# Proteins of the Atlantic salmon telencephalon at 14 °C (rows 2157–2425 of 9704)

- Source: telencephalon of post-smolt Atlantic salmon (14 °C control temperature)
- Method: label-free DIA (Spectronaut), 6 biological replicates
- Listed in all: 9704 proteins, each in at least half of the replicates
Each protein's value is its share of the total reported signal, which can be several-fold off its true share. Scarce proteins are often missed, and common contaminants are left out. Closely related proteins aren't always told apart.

2157. LOC106567991 – Flotillin [47 ppm]
2158. LOC106567878 – Misshapen-like kinase 1 isoform X1 [47 ppm]
2159. hexb – Beta-hexosaminidase [47 ppm]
2160. RLA2 – 60S acidic ribosomal protein P2 [47 ppm]
2161. LOC106600842 – Chromobox protein homolog 1-like [47 ppm]
2162. pgm2 – phosphoglucomutase (alpha-D-glucose-1,6-bisphosphate-dependent) [47 ppm]
2163. synpr – Synaptoporin [47 ppm]
2164. LOC106576033 – Leukotriene A(4) hydrolase [47 ppm]
2165. LOC106570802 – Calcium/calmodulin-dependent protein kinase type II subunit beta-like isoform X1 [47 ppm]
2166. LOC106604042 – Superoxide dismutase [47 ppm]
2167. tmem256 – Transmembrane protein 256 [47 ppm]
2168. LOC106563006 – G protein-coupled receptor kinase [47 ppm]
2169. nrxn3 – Neurexin 3 isoform X1 [47 ppm]
2170. LOC106576795 – Insulin-degrading enzyme isoform X1 [47 ppm]
2171. LOC106587557 – threonine--tRNA ligase [47 ppm]
2172. UB2V2 – Ubiquitin-conjugating enzyme E2 variant 2 [47 ppm]
2173. klc1 – Kinesin light chain [47 ppm]
2174. cox4i1 – Cytochrome c oxidase subunit 4 [47 ppm]
2175. LOC106571633 – 3'(2'),5'-bisphosphate nucleotidase 1-like [47 ppm]
2176. PPM1K – Phosphatase 1K, mitochondrial [47 ppm]
2177. LOC106601752 – G-protein coupled receptor family C group 5 member B-like [47 ppm]
2178. LOC106561223 – Protein piccolo-like [47 ppm]
2179. LOC106601057 – Glucosidase 2 subunit beta [47 ppm]
2180. NDRG3 – NDRG3 [47 ppm]
2181. txnl1 – Thioredoxin-like 1 [47 ppm]
2182. LOC100136508 – Ubiquitin-conjugating enzyme E2 variant 1 [46 ppm]
2183. fkbp1b – peptidylprolyl isomerase [46 ppm]
2184. LOC106561641 – Contactin-1a-like [46 ppm]
2185. LOC106570193 – Rho guanine nucleotide exchange factor 2-like isoform X1 [46 ppm]
2186. LOC106604369 – Leucine-rich repeat transmembrane protein FLRT1-like [46 ppm]
2187. csn4 – COP9 signalosome complex subunit 4 [46 ppm]
2188. LOC106579976 – Golgi-associated plant pathogenesis-related protein 1-like isoform X1 [46 ppm]
2189. LOC106580290 – Neurofilament heavy polypeptide-like isoform X1 [46 ppm]
2190. SPHM – N-sulphoglucosamine sulphohydrolase [46 ppm]
2191. LOC106567418 – Teneurin-2-like isoform X1 [46 ppm]
2192. LOC106613613 – Lipid phosphate phosphatase-related protein type 3-like [46 ppm]
2193. LOC106565155 – Transketolase-like [46 ppm]
2194. apoa1bp – NAD(P)H-hydrate epimerase [46 ppm]
2195. LOC106579584 – Aspartyl/asparaginyl beta-hydroxylase-like isoform X1 [46 ppm]
2196. LOC106608994 – Phosphofurin acidic cluster sorting protein 1-like isoform X1 [46 ppm]
2197. gbe1 – 1,4-alpha-glucan-branching enzyme [46 ppm]
2198. IF2B – Eukaryotic translation initiation factor 2 subunit 2 [46 ppm]
2199. uso1 – General vesicular transport factor p115 [46 ppm]
2200. LOC106585420 – Mitochondrial-processing peptidase subunit alpha-like [46 ppm]
2201. foxred1 – FAD-dependent oxidoreductase domain-containing protein 1 isoform X1 [46 ppm]
2202. LOC106574141 – NADH dehydrogenase [ubiquinone] 1 beta subcomplex subunit 5, mitochondrial [46 ppm]
2203. LOC106588564 – Hepatoma-derived growth factor-like isoform X1 [46 ppm]
2204. LOC106605787 – Protein quaking-B-like isoform X1 [46 ppm]
2205. RCC1 – Regulator of chromosome condensation [46 ppm]
2206. LOC106564335 – 4-hydroxy-2-oxoglutarate aldolase, mitochondrial-like [46 ppm]
2207. LOC106570207 – Protein rapunzel [46 ppm]
2208. LOC106579049 – Uncharacterized protein LOC106579049 [46 ppm]
2209. clybl – Citrate lyase subunit beta-like protein, mitochondrial [46 ppm]
2210. efnb2 – Ephrin-B2 [46 ppm]
2211. bco2b – Beta-carotene oxygenase 2b [46 ppm]
2212. atp9b – Phospholipid-transporting ATPase [46 ppm]
2213. LOC106571947 – Glucose-6-phosphate 1-dehydrogenase [46 ppm]
2214. PLPP – Pyridoxal phosphate phosphatase [45 ppm]
2215. LOC106593976 – Leucine-rich repeat extensin-like protein 1 [45 ppm]
2216. cbwd3 – COBW domain-containing protein 3 isoform X1 [45 ppm]
2217. LOC106600195 – Uncharacterized protein si:ch211-91p5.3 isoform X1 [45 ppm]
2218. LOC106605558 – Platelet-activating factor acetylhydrolase IB subunit gamma-like isoform X1 [45 ppm]
2219. LOC106576572 – Voltage-dependent calcium channel subunit alpha-2/delta-1-like [45 ppm]
2220. LOC106600268 – Relaxin-3-like [45 ppm]
2221. LOC106575574 – Calcipressin-1-like isoform X1 [45 ppm]
2222. LOC106565094 – Contactin-2-like [45 ppm]
2223. nt5c2 – Cytosolic purine 5'-nucleotidase isoform X1 [45 ppm]
2224. AL1A2 – Retinal dehydrogenase 2 [45 ppm]
2225. LOC106570688 – Histone deacetylase [45 ppm]
2226. LOC106582340 – Neuroglobin-like [45 ppm]
2227. LOC106576183 – Cyclin-dependent kinase 17-like [45 ppm]
2228. wdr11 – WD repeat-containing protein 11 isoform X1 [45 ppm]
2229. casp3 – Caspase 3B [45 ppm]
2230. LOC106571529 – Protein enabled homolog [45 ppm]
2231. LOC106589933 – Calcineurin subunit B type 1-like [45 ppm]
2232. LIPO – Lipocalin [45 ppm]
2233. LOC106583413 – WD repeat-containing protein 1-like isoform X1 [45 ppm]
2234. LOC106604399 – Transcriptional activator protein Pur-alpha-like [45 ppm]
2235. LOC106608122 – Protein FAM49A-like isoform X1 [45 ppm]
2236. LOC106608082 – peptidylprolyl isomerase [45 ppm]
2237. thnsl2 – Threonine synthase-like 2 [45 ppm]
2238. NDUB7 – NADH dehydrogenase [ubiquinone] 1 beta subcomplex subunit 7 [45 ppm]
2239. SC61B – Protein transport protein Sec61 subunit beta [45 ppm]
2240. LOC106591986 – Ras-related protein Rab-11A [45 ppm]
2241. LOC106572041 – Nudix hydrolase 20, chloroplastic-like [45 ppm]
2242. LOC106602321 – Ras GTPase-activating protein-binding protein 2-like isoform X2 [45 ppm]
2243. EIF3K – Eukaryotic translation initiation factor 3 subunit K [45 ppm]
2244. mapre2 – Microtubule-associated protein RP/EB family member 2 isoform X1 [45 ppm]
2245. LOC106578264 – 3-phosphoinositide-dependent protein kinase 1 [45 ppm]
2246. LOC106609209 – cAMP-dependent protein kinase type II-beta regulatory subunit-like [45 ppm]
2247. LOC106571370 – Clavesin-2 [45 ppm]
2248. LOC106601038 – C1q-related factor-like [45 ppm]
2249. LOC106560995 – Protein phosphatase 1H-like isoform X1 [45 ppm]
2250. rps10 – 40S ribosomal protein S10 [45 ppm]
2251. LOC106572271 – cAMP-dependent protein kinase type II-beta regulatory subunit-like isoform X1 [45 ppm]
2252. LOC106574738 – Peripheral plasma membrane protein CASK-like [45 ppm]
2253. AASD1 – Alanyl-tRNA synthetase domain-containing protein 1 [45 ppm]
2254. CNPY2 – Canopy homolog 2 [45 ppm]
2255. LOC106573976 – GTP-binding protein Di-Ras1 [45 ppm]
2256. LOC106569891 – Protein disulfide-isomerase [45 ppm]
2257. LOC106576940 – PDZ domain-containing protein 8-like [45 ppm]
2258. LOC106577556 – Eukaryotic translation initiation factor 5A [45 ppm]
2259. LOC106567181 – Diacylglycerol kinase [45 ppm]
2260. LOC106598792 – Alpha-2-HS-glycoprotein-like [44 ppm]
2261. LOC106605337 – Tyrosine-protein phosphatase non-receptor type 23-like isoform X1 [44 ppm]
2262. EIF2A – Eukaryotic translation initiation factor 2A [44 ppm]
2263. LOC106577251 – Eukaryotic translation initiation factor 4E-like isoform X1 [44 ppm]
2264. LOC106613338 – Serine/threonine-protein phosphatase [44 ppm]
2265. LOC106603165 – Cofilin-2-like isoform X2 [44 ppm]
2266. LOC106572151 – Large neutral amino acids transporter small subunit 1-like [44 ppm]
2267. LOC106582552 – Small ubiquitin-related modifier [44 ppm]
2268. LOC106565051 – Cytochrome c1, heme protein, mitochondrial-like [44 ppm]
2269. PECR – Peroxisomal trans-2-enoyl-CoA reductase [44 ppm]
2270. SCO1 – Protein SCO1 homolog, mitochondrial-like [44 ppm]
2271. plec – Plectin isoform X1 [44 ppm]
2272. mthfd1 – C-1-tetrahydrofolate synthase, cytoplasmic [44 ppm]
2273. LOC106573748 – Collagen alpha-1(XII) chain-like isoform X1 [44 ppm]
2274. EI2BG – Translation initiation factor eIF-2B subunit gamma [44 ppm]
2275. LOC106582566 – ATP-dependent 6-phosphofructokinase [44 ppm]
2276. LOC106586718 – Importin subunit alpha [44 ppm]
2277. LOC100286499 – Intersectin-1 isoform X1 [44 ppm]
2278. LOC106571317 – Tyrosine-protein kinase [44 ppm]
2279. LOC106601790 – Aminoacyl tRNA synthase complex-interacting multifunctional protein 2-like [44 ppm]
2280. aldh16a1 – Aldehyde dehydrogenase family 16 member A1 [44 ppm]
2281. LOC106579705 – Late secretory pathway protein AVL9 homolog isoform X1 [44 ppm]
2282. LOC106581832 – Uridine 5'-monophosphate synthase [44 ppm]
2283. LOC106610956 – Eukaryotic translation initiation factor 5 [44 ppm]
2284. LOC106603702 – RNA-binding protein Nova-1-like isoform X1 [44 ppm]
2285. LOC106600594 – Muscleblind-like protein 1 isoform X1 [44 ppm]
2286. LOC106569426 – Proteasome subunit beta [44 ppm]
2287. 4F2 – 4F2 cell-surface antigen heavy chain [44 ppm]
2288. LOC106564234 – Mitochondrial dicarboxylate carrier-like [43 ppm]
2289. LOC106573007 – 3-beta-hydroxysteroid-Delta(8), Delta(7)-isomerase-like [43 ppm]
2290. LOC106584836 – Immunoglobulin superfamily containing leucine-rich repeat protein 2-like [43 ppm]
2291. LOC106609131 – Transportin-3-like [43 ppm]
2292. LOC106567505 – Gamma-aminobutyric acid receptor subunit alpha-1-like isoform X1 [43 ppm]
2293. LOC106579021 – Arf-GAP with dual PH domain-containing protein 1-like isoform X1 [43 ppm]
2294. LOC106561691 – Coiled-coil domain-containing protein 136-like isoform X1 [43 ppm]
2295. LOC106589490 – Dual specificity mitogen-activated protein kinase kinase 4-like isoform X1 [43 ppm]
2296. atp2b2 – Calcium-transporting ATPase [43 ppm]
2297. LOC106573440 – Glycine cleavage system H protein [43 ppm]
2298. LOC106563865 – NAD kinase 2, mitochondrial [43 ppm]
2299. OTUB1 – Ubiquitin thioesterase [43 ppm]
2300. zadh2 – Zinc-binding alcohol dehydrogenase domain-containing protein 2 [43 ppm]
2301. LOC106561980 – Dynein light intermediate chain [43 ppm]
2302. LOC106611724 – RNA-binding motif protein, X chromosome-like isoform X1 [43 ppm]
2303. cops5 – COP9 constitutive photomorphogenic homolog subunit 5 [43 ppm]
2304. LOC106604772 – protein-serine/threonine phosphatase [43 ppm]
2305. LOC106609419 – Protein phosphatase 1 regulatory subunit [43 ppm]
2306. PDXK – Pyridoxal kinase [43 ppm]
2307. rbm45 – RNA-binding protein 45 [43 ppm]
2308. PRS8 – 26S protease regulatory subunit 8 [43 ppm]
2309. LOC106609216 – Single-stranded DNA-binding protein, mitochondrial-like [43 ppm]
2310. bag6 – BCL2-associated athanogene 6 [43 ppm]
2311. LOC106570091 – Secretory carrier-associated membrane protein [43 ppm]
2312. LOC106587585 – 39S ribosomal protein L4, mitochondrial-like [43 ppm]
2313. LOC106608028 – Heme-binding protein 2-like [43 ppm]
2314. LOC106583463 – NCK-interacting protein with SH3 domain-like isoform X1 [43 ppm]
2315. LOC106586911 – Receptor-type tyrosine-protein phosphatase-like N [43 ppm]
2316. LOC106571286 – Cannabinoid receptor [43 ppm]
2317. FA49B – CYFIP-related Rac1 interactor B [43 ppm]
2318. LEG9 – Galectin [43 ppm]
2319. LOC106602555 – ceramidase [43 ppm]
2320. LOC100194664 – Vps20-associated 1 like 1 [43 ppm]
2321. GNAI2 – Guanine nucleotide-binding protein G(I) subunit alpha-2-like [43 ppm]
2322. LOC106603889 – Ubiquitin-like domain-containing CTD phosphatase 1 [43 ppm]
2323. LOC106608640 – Rap1 GTPase-GDP dissociation stimulator 1-like isoform X1 [43 ppm]
2324. S6A13 – Transporter [43 ppm]
2325. LOC106566752 – Transporter [43 ppm]
2326. LOC106570447 – Gamma-aminobutyric acid type B receptor subunit 2-like isoform X1 [43 ppm]
2327. LOC106579890 – GTPase-activating protein and VPS9 domain-containing protein 1-like isoform X1 [43 ppm]
2328. LOC106580440 – LETM1 domain-containing protein LETM2, mitochondrial-like [43 ppm]
2329. LOC106576265 – DNA helicase [43 ppm]
2330. LOC106605806 – Cellular retinoic acid-binding protein 2-like [43 ppm]
2331. ech1 – Delta(3,5)-Delta(2,4)-dienoyl-CoA isomerase, mitochondrial [42 ppm]
2332. LOC106563216 – Stomatin-like protein 2, mitochondrial [42 ppm]
2333. LOC106562262 – Methenyltetrahydrofolate synthase domain-containing protein [42 ppm]
2334. LOC106610773 – Collagen alpha-1(XII) chain-like isoform X1 [42 ppm]
2335. LOC106564479 – Structural maintenance of chromosomes protein [42 ppm]
2336. LOC106611207 – Striatin-3-like [42 ppm]
2337. LOC106599254 – Rho GTPase-activating protein 21-like isoform X1 [42 ppm]
2338. LOC106594726 – Coronin-7-like [42 ppm]
2339. HPBP1 – Hsp70-binding protein 1 [42 ppm]
2340. mkk6c – MAPK kinase 6c [42 ppm]
2341. LOC106600820 – Junction plakoglobin-like isoform X1 [42 ppm]
2342. LOC106586326 – Dynein light intermediate chain [42 ppm]
2343. API5 – Apoptosis inhibitor 5 [42 ppm]
2344. kif1bp – KIF-binding protein [42 ppm]
2345. nptn – Neuroplastin isoform X1 [42 ppm]
2346. LOC106567994 – Dehydrogenase/reductase SDR family member 11 [42 ppm]
2347. LOC106580837 – Proteasome subunit alpha type [42 ppm]
2348. LOC106607122 – Polymerase delta-interacting protein 3-like [42 ppm]
2349. LOC106574554 – Retinol dehydrogenase 7-like [42 ppm]
2350. LOC106562493 – Microtubule-associated protein 1A-like [42 ppm]
2351. LOC106583081 – Striatin-interacting protein 1 homolog isoform X1 [42 ppm]
2352. QIL1 – MICOS complex subunit MIC13 [42 ppm]
2353. LOC106604547 – BTB/POZ domain-containing protein KCTD8-like [42 ppm]
2354. LOC106587460 – Synaptotagmin-9-like [42 ppm]
2355. LOC106578653 – Striatin-like [42 ppm]
2356. SC6A6 – Transporter [42 ppm]
2357. LOC106585102 – AP-3 complex subunit mu-2 [42 ppm]
2358. ubr4 – E3 ubiquitin-protein ligase UBR4 [42 ppm]
2359. LOC106563994 – Protein kinase C beta type-like [42 ppm]
2360. LOC106608331 – Sodium/calcium exchanger 1-like isoform X1 [42 ppm]
2361. LOC106587534 – Ras-related protein R-Ras2 isoform X1 [42 ppm]
2362. mtus2 – Microtubule-associated tumor suppressor candidate 2 [42 ppm]
2363. LOC106606371 – EGF-like domain-containing protein [42 ppm]
2364. LOC106612642 – Limbic system-associated membrane protein-like isoform X1 [42 ppm]
2365. LOC106612869 – Arfaptin-2-like isoform X1 [42 ppm]
2366. LOC106572885 – Ethylmalonyl-CoA decarboxylase-like [42 ppm]
2367. LOC106586650 – [tau protein] kinase [42 ppm]
2368. CSGA – C-factor [42 ppm]
2369. LOC106581539 – Cell adhesion molecule 2-like isoform X1 [42 ppm]
2370. LOC106586370 – MOB-like protein phocein isoform X3 [41 ppm]
2371. LOC106561011 – Ferritin [41 ppm]
2372. LOC106579867 – Beta-centractin-like [41 ppm]
2373. LGI1 – Leucine-rich glioma-inactivated protein 1 [41 ppm]
2374. CDC37 – Hsp90 co-chaperone Cdc37 [41 ppm]
2375. PP2AA – Serine/threonine-protein phosphatase [41 ppm]
2376. TOM7 – Mitochondrial import receptor subunit TOM7 homolog [41 ppm]
2377. wars – Tryptophan--tRNA ligase, cytoplasmic [41 ppm]
2378. LOC106563307 – Delta-aminolevulinic acid dehydratase [41 ppm]
2379. blvra – Biliverdin reductase A [41 ppm]
2380. LOC106562593 – Aldehyde dehydrogenase family 1 member A3-like [41 ppm]
2381. LOC106570204 – Hepatoma-derived growth factor-like [41 ppm]
2382. BT3L4 – Transcription factor BTF3 [41 ppm]
2383. gps1 – COP9 signalosome complex subunit 1 isoform X1 [41 ppm]
2384. sf3b2 – Splicing factor 3B subunit 2 isoform X1 [41 ppm]
2385. LOC106567898 – Ribonuclease kappa [41 ppm]
2386. LOC106563238 – Glutamate receptor [41 ppm]
2387. LOC106591834 – Collagen alpha-2(VI) chain-like [41 ppm]
2388. LOC106561396 – Cytochrome b-c1 complex subunit Rieske, mitochondrial [41 ppm]
2389. rpl27a – 60S ribosomal protein L27a [41 ppm]
2390. LOC106587190 – Synaptic vesicle membrane protein VAT-1 homolog-like [41 ppm]
2391. atox1 – Copper transport protein ATOX1 isoform X1 [41 ppm]
2392. LOC106585241 – Nitric oxide synthase, brain [41 ppm]
2393. LOC100194708 – Aminoacyl tRNA synthase complex-interacting multifunctional protein 1 [41 ppm]
2394. UAP56 – RNA helicase [41 ppm]
2395. nrp2 – Neuropilin [41 ppm]
2396. LOC106576204 – Potassium voltage-gated channel subfamily D member 2-like [41 ppm]
2397. acadl – Long-chain specific acyl-CoA dehydrogenase, mitochondrial [41 ppm]
2398. LOC106571558 – Lysosome-associated membrane glycoprotein 5-like [41 ppm]
2399. LOC106570475 – Protein argonaute-2 [41 ppm]
2400. LOC106570375 – Serine/arginine-rich splicing factor 10-like isoform X1 [41 ppm]
2401. tpd52 – Tumor protein D52 isoform X1 [41 ppm]
2402. LOC106573003 – Constitutive coactivator of PPAR-gamma-like protein 2 isoform X1 [41 ppm]
2403. LOC106583361 – ERC protein 2-like [41 ppm]
2404. LOC106584314 – Acyl-CoA-binding domain-containing protein 6 [41 ppm]
2405. nme1 – Nucleoside diphosphate kinase [41 ppm]
2406. LOC106562701 – Acidic leucine-rich nuclear phosphoprotein 32 family member [41 ppm]
2407. LOC106612436 – ATP-binding cassette sub-family F member 3-like [41 ppm]
2408. LOC106582898 – Protein NDRG3-like isoform X1 [41 ppm]
2409. LOC106589763 – Aspartate aminotransferase [41 ppm]
2410. armt1 – Sugar phosphate phosphatase [41 ppm]
2411. tsg101 – Tumor susceptibility gene 101 protein [41 ppm]
2412. LOC106579756 – 3-ketoacyl-CoA thiolase B, peroxisomal-like [41 ppm]
2413. LOC106604502 – Protocadherin-1-like isoform X1 [41 ppm]
2414. LOC106580328 – RNA-binding protein EWS-like isoform X1 [41 ppm]
2415. UCHL3 – Ubiquitin carboxyl-terminal hydrolase [41 ppm]
2416. LOC106612896 – Serine/threonine-protein kinase DCLK1-like isoform X1 [41 ppm]
2417. CALR – Calreticulin [41 ppm]
2418. IF6 – Eukaryotic translation initiation factor 6 [41 ppm]
2419. LOC106580606 – AP complex subunit sigma [40 ppm]
2420. LOC106588807 – Centrosomal protein of 170 kDa-like isoform X1 [40 ppm]
2421. LOC106572732 – Sodium channel protein [40 ppm]
2422. LOC106573504 – Talin-2 isoform X1 [40 ppm]
2423. VAPB – Vesicle-associated membrane protein-associated protein B-like isoform X2 [40 ppm]
2424. LOC106608292 – Transmembrane emp24 domain-containing protein 10-like [40 ppm]
2425. LOC106601531 – Liprin-alpha-3-like [40 ppm]